Title: HNRNPU (Uncharacterized protein) in Cavia porcellus

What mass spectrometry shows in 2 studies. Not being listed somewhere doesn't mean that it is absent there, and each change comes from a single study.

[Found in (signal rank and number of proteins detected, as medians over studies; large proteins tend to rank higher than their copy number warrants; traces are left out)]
retina	#42 of 6600 (1 study)
sclera	#100 of 6100 (1 study)
choroid	#110 of 6700 (1 study)
cochlea	#420 of 1300 (1 study)